Title: Ndufa7 (NADH dehydrogenase [ubiquinone] 1 alpha subcomplex subunit 7), Mus musculus (entries 1 to 220 of 441)

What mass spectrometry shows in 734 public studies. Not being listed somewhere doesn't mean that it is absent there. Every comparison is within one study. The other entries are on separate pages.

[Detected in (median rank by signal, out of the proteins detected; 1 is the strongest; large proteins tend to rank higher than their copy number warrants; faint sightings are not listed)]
- intestinal crypts | no. 110 of 4100 (1 study)
- right ventricle | no. 190 of 4800 (4 studies, 140 to 220)
- kidney tubules | no. 230 of 6100 (2 studies, 180 to 270)
- left ventricle | no. 220 of 4700 (6 studies, 120 to 260)
- heart | no. 190 of 3400 (37 studies, middle half 160 to 260)
- left atrium | no. 240 of 5300 (2 studies, 130 to 350)
- adipose tissue | no. 280 of 6500 (1 study)
- muscle-tendon junction | no. 210 of 3400 (1 study)
- Purkinje cells | no. 180 of 2600 (1 study)
- gastric epithelial cells | no. 240 of 4400 (1 study)
- right atrium | no. 280 of 5500 (2 studies, 120 to 430)
- primary hepatocytes | no. 260 of 4900 (2 studies, 84 to 450)
- extensor digitorum longus muscle | no. 260 of 3400 (2 studies, 210 to 300)
- frontal cortex | no. 290 of 4200 (3 studies, 270 to 460)
- olfactory bulb | no. 280 of 3600 (3 studies, 200 to 610)
- heart left ventricle | no. 260 of 2900 (7 studies, 240 to 1100)
- brown adipose tissue | no. 300 of 3800 (12 studies, middle half 240 to 490)
- stomach | no. 460 of 7700 (3 studies, 390 to 1100)
- glomerulus | no. 410 of 6100 (5 studies, 280 to 1400)
- skeletal muscle fibers | no. 200 of 1500 (3 studies, 100 to 220)
- splenic red pulp macrophages | no. 430 of 6400 (1 study)
- intestinal epithelial cells | no. 470 of 7300 (1 study)
- muscle | no. 330 of 3500 (3 studies, 310 to 430)
- cardiomyocytes | no. 330 of 3400 (4 studies, 120 to 480)
- soleus muscle | no. 300 of 2700 (9 studies, middle half 250 to 340)
- skeletal muscle | no. 330 of 3000 (18 studies, middle half 260 to 400)
- quadriceps muscle | no. 340 of 3100 (3 studies, 83 to 550)
- heart infarct border zone | no. 340 of 2900 (1 study)
- dentate gyrus | no. 390 of 3800 (2 studies, 170 to 620)
- hepatocytes | no. 430 of 3900 (5 studies, 51 to 1200)
- ventral tegmental area | no. 410 of 3200 (1 study)
- kidney | no. 520 of 5100 (24 studies, middle half 350 to 700)
- gastrocnemius muscle | no. 400 of 3100 (6 studies, 170 to 510)
- colon epithelium (Mus musculus with Citrobacter rodentium) | no. 580 of 6300 (1 study)
- hepatoma cells | no. 690 of 8600 (1 study)
- prefrontal cortex | no. 560 of 5600 (4 studies, 420 to 1100)
- hypothalamus | no. 480 of 3900 (9 studies, middle half 380 to 810)
- striatum | no. 530 of 4700 (9 studies, middle half 410 to 770)
- tibialis anterior muscle | no. 350 of 1900 (4 studies, 230 to 470)
- intestine | no. 720 of 7600 (3 studies, 390 to 1200)
- small intestine | no. 640 of 6000 (2 studies, 550 to 740)
- large intestine | no. 720 of 7300 (1 study)
- flexor digitorum brevis muscle | no. 360 of 1700 (1 study)
- glomeruli | no. 870 of 9700 (1 study)
- motor cortex | no. 410 of 2100 (1 study)
- brainstem | no. 630 of 5000 (2 studies, 440 to 820)
- cortex | no. 600 of 4200 (3 studies, 430 to 820)
- CGR8 cells | no. 720 of 6000 (1 study)
- triceps brachii muscle | no. 430 of 2000 (1 study)
- small intestine epithelium | no. 640 of 4200 (2 studies, 620 to 660)
- sperm | no. 640 of 4200 (3 studies, 580 to 1200)
- colon enterocytes | no. 380 of 1500 (1 study)
- reticulocytes | no. 430 of 1900 (1 study)
- hematopoietic progenitor cells | no. 810 of 6600 (1 study)
- mast cells | no. 810 of 6600 (1 study)
- brain endothelial cells | no. 680 of 4300 (5 studies, 400 to 820)
- cerebellum | no. 600 of 3400 (13 studies, middle half 340 to 660)
- brain | no. 730 of 4700 (42 studies, middle half 510 to 1300)
- colon absorptive progenitor cells | no. 440 of 1600 (1 study)
- hippocampus | no. 690 of 4100 (46 studies, middle half 470 to 920)
- tendon | no. 650 of 3600 (1 study)
- gonadal adipose tissue | no. 870 of 6400 (1 study)
- spinal cord | no. 620 of 3300 (6 studies, 450 to 790)
- J774A.1 cells | no. 840 of 5900 (1 study)
- prostate | no. 610 of 3100 (2 studies, 510 to 720)
- colon epithelial cells | no. 840 of 5800 (4 studies, 160 to 1100)
- diaphragm | no. 880 of 6100 (1 study)
- nucleus accumbens | no. 450 of 1500 (3 studies, 440 to 750)
- cerebral cortex | no. 780 of 4500 (15 studies, middle half 670 to 1200)
- pancreas | no. 1000 of 7400 (2 studies, 790 to 1200)
- colon crypt stem cells | no. 460 of 1600 (1 study)
- thalamus | no. 830 of 5200 (2 studies, 730 to 940)
- liver | no. 830 of 4800 (83 studies, middle half 580 to 1200)
- thoracic aorta | no. 790 of 4400 (2 studies, 460 to 1100)
- hippocampal CA pyramidal cell layer | no. 750 of 3800 (1 study)
- pelvis | no. 970 of 6100 (1 study)
- submandibular gland | no. 770 of 3900 (1 study)
- peritoneal macrophages | no. 1000 of 6800 (1 study)
- pancreatic cancer organoids | no. 910 of 5100 (1 study)
- retina | no. 810 of 3800 (14 studies, middle half 500 to 1200)
- jejunum | no. 1100 of 6700 (2 studies)
- proximal colon | no. 1000 of 5900 (1 study)
- distal colon | no. 1100 of 6000 (1 study)
- ovary | no. 1100 of 6900 (2 studies, 540 to 1700)
- femur | no. 1100 of 6200 (1 study)
- corpus callosum | no. 990 of 5100 (2 studies, 890 to 1100)
- gonadal white adipocytes | no. 1200 of 7600 (1 study)
- pancreatic islets | no. 1200 of 7200 (4 studies, 410 to 3000)
- calvaria | no. 960 of 4600 (1 study)
- epididymal white adipose tissue | no. 1000 of 4800 (5 studies, 630 to 1900)
- forearm bone | no. 1200 of 6400 (1 study)
- cultured hippocampal neurons | no. 960 of 4400 (1 study)
- dorsal root ganglion | no. 1300 of 7900 (3 studies, 410 to 1500)
- circle of Willis | no. 920 of 4000 (1 study)
- aorta | no. 920 of 4000 (4 studies, 820 to 2200)
- cortical neurons | no. 1100 of 5200 (8 studies, middle half 860 to 1700)
- intestinal organoids | no. 1000 of 4600 (3 studies, 600 to 1600)
- subcutaneous white adipose tissue | no. 1200 of 6100 (3 studies, 740 to 2000)
- neural retina | no. 1200 of 6200 (2 studies)
- KP-1 cells | no. 930 of 3600 (1 study)
- forepaw | no. 660 of 1800 (1 study)
- cardiac outflow tract | no. 1200 of 6200 (1 study)
- colon secretory progenitor cells | no. 530 of 1100 (1 study)
- microglia | no. 1200 of 6000 (9 studies, middle half 980 to 1600)
- bone marrow-derived dendritic cells | no. 810 of 2600 (1 study)
- abscess interface (Mus musculus with Staphylococcus aureus) | no. 760 of 2200 (1 study)
- cultured microglia | no. 1400 of 7000 (1 study)
- renal proximal tubule cells | no. 750 of 2000 (1 study)
- rectus femoris muscle | no. 870 of 2700 (1 study)
- blood basophils | no. 1000 of 3700 (1 study)
- spleen | no. 1500 of 7500 (9 studies, middle half 1200 to 2100)
- cancer-associated fibroblasts | no. 1300 of 5500 (1 study)
- BMA3.1A7 cells | no. 1300 of 5500 (1 study)
- sublingual gland | no. 1100 of 3900 (1 study)
- peritoneal exudate cells | no. 1200 of 4700 (1 study)
- kidney cortex | no. 730 of 1700 (2 studies, 680 to 780)
- KPK cells | no. 1100 of 3700 (1 study)
- osteoclasts | no. 1000 of 3400 (1 study)
- Y1 cells | no. 1000 of 3400 (1 study)
- thymus | no. 1600 of 7800 (3 studies, 1200 to 2200)
- C2C12 myotubes | no. 1100 of 3800 (3 studies, 750 to 1800)
- bone marrow-derived dendritic cells (Mus musculus with Murine coronavirus) | no. 910 of 2600 (1 study)
- MII oocytes | no. 1300 of 5200 (2 studies, 1100 to 1500)
- late 2-cell embryo | no. 1300 of 5200 (2 studies)
- cecum | no. 1200 of 4200 (1 study)
- ileum | no. 1400 of 6100 (1 study)
- spinal cord stem cell cultures | no. 1300 of 4900 (1 study)
- bone marrow-derived macrophages | no. 1500 of 6200 (8 studies, middle half 1100 to 2200)
- embryonic cerebral cortex | no. 1500 of 6200 (2 studies, 1400 to 1600)
- colon | no. 1100 of 3700 (10 studies, middle half 1100 to 1400)
- dentate gyrus granule cell layer | no. 1200 of 3700 (1 study)
- late 1-cell embryo | no. 1400 of 5200 (2 studies, 1300 to 1500)
- pancreatic cancer cells | no. 1600 of 7100 (1 study)
- Paneth cells | no. 1300 of 4600 (1 study)
- Paneth cells (Mus musculus with Salmonella enterica) | no. 1300 of 4600 (1 study)
- pluripotent stem cells | no. 1600 of 7000 (1 study)
- astrocytes | no. 1600 of 6800 (2 studies, 300 to 2900)
- cone photoreceptors | no. 660 of 1100 (1 study)
- neuroblastoma tumor | no. 1800 of 8200 (2 studies, 1200 to 2400)
- subcutaneous adipose tissue | no. 1600 of 6200 (2 studies, 1300 to 1800)
- immortalized bone marrow-derived macrophages | no. 1200 of 3500 (3 studies, 550 to 1400)
- MH22a cells | no. 1600 of 6300 (1 study)
- bone marrow inflammatory monocytes | no. 1700 of 6700 (1 study)
- colon (Mus musculus with Citrobacter rodentium) | no. 1400 of 4700 (1 study)
- caudate putamen | no. 780 of 1500 (1 study)
- Hoxb8-derived macrophages | no. 1500 of 5100 (2 studies, 870 to 2100)
- embryo | no. 1600 of 5400 (2 studies, 1100 to 2000)
- RAW264.7 cells | no. 1500 of 5100 (4 studies, 620 to 2100)
- CD4+ T cells | no. 1800 of 7100 (7 studies, 900 to 2100)
- liver sinusoidal endothelial cells | no. 1700 of 6500 (1 study)
- ventral mesencephalon | no. 820 of 1500 (1 study)
- alveolar type 2 cells | no. 1300 of 3700 (1 study)
- spermatogonia | no. 1700 of 5900 (2 studies, 1400 to 2000)
- cortico-hippocampal neurons | no. 1400 of 3800 (1 study)
- medial prefrontal cortex | no. 1100 of 2400 (1 study)
- GT1-7 cells | no. 1400 of 3700 (1 study)
- lung | no. 1800 of 6300 (15 studies, middle half 1600 to 2100)
- muscle stem cells | no. 1700 of 5900 (2 studies, 1200 to 2300)
- kidney abscess (Mus musculus with Staphylococcus aureus) | no. 1000 of 2100 (1 study)
- blood progenitor cells | no. 2100 of 8300 (1 study)
- primary myoblasts | no. 1600 of 5000 (2 studies, 1300 to 2000)
- cortical GFP-negative cells | no. 1400 of 3900 (2 studies, 1400 to 1500)
- sciatic nerve | no. 1900 of 6700 (4 studies, 880 to 2400)
- peritoneal mast cells | no. 1600 of 4700 (1 study)
- neural stem cells | no. 1500 of 4000 (3 studies, 690 to 2400)
- CD8+ T cells | no. 1900 of 6600 (11 studies, middle half 1500 to 2500)
- bone marrow | no. 1600 of 4400 (4 studies, 1500 to 2500)
- pancreatic epithelial cells | no. 1700 of 5400 (1 study)
- 3T3-L1 adipocytes | no. 1100 of 2200 (1 study)
- MEF cells | no. 1700 of 5100 (1 study)
- suprachiasmatic nucleus | no. 940 of 1500 (1 study)
- B16-F10 cells | no. 2100 of 7400 (1 study)
- T cells | no. 1900 of 6100 (3 studies, 870 to 3700)
- back skin | no. 1500 of 3600 (1 study)
- embryonic fibroblasts | no. 2000 of 6400 (20 studies, middle half 1400 to 2500)
- fibroblasts | no. 2000 of 6400 (2 studies, 1800 to 2100)
- primary neurons | no. 2400 of 9200 (1 study)
- embryo head | no. 2100 of 7400 (1 study)
- lung tumor | no. 1800 of 5000 (2 studies, 1600 to 2000)
- RIL-175 cells | no. 1100 of 1900 (1 study)
- Neuro-2a cells | no. 2100 of 6900 (3 studies, 1300 to 2600)
- liver-recruited macrophages | no. 1700 of 4600 (1 study)
- urine | no. 1100 of 2000 (1 study)
- testis | no. 2000 of 5900 (7 studies, 410 to 3100)
- B cells | no. 2100 of 6800 (2 studies, 1900 to 2300)
- granulosa cells | no. 1500 of 3200 (1 study)
- round spermatids | no. 2000 of 6100 (2 studies, 1600 to 2500)
- visceral adipose tissue | no. 2100 of 6300 (2 studies, 1400 to 2700)
- kidney glomerulus | no. 2400 of 8800 (1 study)
- preCFU-E bone marrow progenitors | no. 1700 of 4400 (1 study)
- marginal zone B cells | no. 1900 of 4900 (1 study)
- splenic marginal zone B cells | no. 1900 of 4900 (1 study)
- oocytes | no. 1400 of 2800 (4 studies, 690 to 2200)
- skin fibroblasts | no. 2000 of 5400 (1 study)
- hippocampal neurons | no. 2300 of 7300 (2 studies, 1400 to 3300)
- pulmonary artery smooth muscle cells | no. 1300 of 2200 (1 study)
- BV-2 cells | no. 2200 of 6200 (3 studies, 1400 to 2600)
- macrophages | no. 2100 of 5500 (2 studies, 1200 to 3000)
- preMegE bone marrow progenitors | no. 1900 of 4200 (1 study)
- forebrain | no. 2500 of 7600 (1 study)
- preosteoclasts | no. 2200 of 5600 (1 study)
- calvarial osteoblasts | no. 2000 of 4800 (1 study)
- Th17 cells | no. 2300 of 6000 (1 study)
- IMG microglial cells | no. 2600 of 7700 (2 studies)
- morula | no. 1900 of 4300 (2 studies, 1800 to 2000)
- somites | no. 2600 of 7500 (1 study)
- spleen B cells | no. 2300 of 5900 (2 studies, 2200 to 2300)
- cecal submucosal edema | no. 1300 of 2100 (1 study)
- Th2 cells | no. 2500 of 7200 (2 studies, 2200 to 2900)
- superior mesenteric artery | no. 1500 of 2400 (1 study)
- mixed forebrain culture | no. 1700 of 3300 (1 study)
- blastocyst | no. 2200 of 5200 (2 studies)
- posterior presomitic mesoderm | no. 2600 of 7400 (1 study)
- paw skin | no. 2600 of 6900 (2 studies, 1700 to 3400)
- γδT17 cells | no. 2400 of 6100 (1 study)
- Hoxb8 progenitor cells | no. 2100 of 4800 (1 study)
- anterior presomitic mesoderm | no. 2700 of 7500 (1 study)
- AML12 cells | no. 2400 of 5800 (2 studies, 2300 to 2500)
- induced regulatory T cells | no. 1900 of 3800 (1 study)
- embryonic stem cells | no. 2200 of 5000 (17 studies, middle half 1900 to 2400)